**PHOS34, Universal stress protein PHOS34, Arabidopsis thaliana**

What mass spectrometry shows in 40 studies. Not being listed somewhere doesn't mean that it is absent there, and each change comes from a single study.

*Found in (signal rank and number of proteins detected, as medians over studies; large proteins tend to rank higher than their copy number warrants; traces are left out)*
* seed — #1700 of 7800 (1 study)
* cultured cells — #1400 of 4700 (2 studies, 1200 to 1600)
* rosette — #1300 of 3800 (3 studies, 1200 to 2400)
* whole plant — #1500 of 4600 (4 studies, 1200 to 2100)
* seedling — #1800 of 4500 (12 studies, middle half 1200 to 2000)
* leaf epidermis (Arabidopsis thaliana with Fusarium graminearum) — #1700 of 3600 (1 study)
* shoot — #1900 of 4400 (5 studies, 1600 to 3700)
* cell suspension culture — #2100 of 4800 (1 study)
* mature pollen — #1800 of 3700 (1 study)
* leaf — #1800 of 3100 (6 studies, 950 to 1900)
* dry seed — #1800 of 2800 (1 study)
* leaf epidermis — #2100 of 3700 (1 study)
* root — #2400 of 4800 (3 studies, 1400 to 3400)

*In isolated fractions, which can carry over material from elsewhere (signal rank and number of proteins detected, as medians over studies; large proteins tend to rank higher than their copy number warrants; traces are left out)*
* cell suspension culture, soluble fraction — #1500 of 6000 (1 study)

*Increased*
* leaves of 28-day-old Arabidopsis thaliana plants; pNHP1 line vs wild type: 2.8x (n=3)
* leaves of 28-day-old Arabidopsis thaliana plants; pNHP2 line vs wild type: 2.3x (n=3)
* 6-day-old Arabidopsis thaliana Col-0 seedlings; lincomycin vs untreated, in Col-0: 3.2x (n=3)
* 6-day-old Arabidopsis thaliana gun1-102 mutant seedlings; lincomycin vs untreated, in gun1-102 mutant: 2.1x (n=3)

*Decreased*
* whole seedlings of Arabidopsis thaliana Col-0 grown 3 days in the dark; 96 h white light vs 0 h (etiolated): 1.8x (n=3)
* seedlings of Arabidopsis thaliana Col-0; 150 mM NaCl for 2 days vs untreated, in Col-0: 4.4x (n=3)

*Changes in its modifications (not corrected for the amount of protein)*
* T36 phosphorylation (Q8L4N1): Arabidopsis thaliana suspension cell cultures; phosphite vs phosphate-starved: 86x higher (n=3)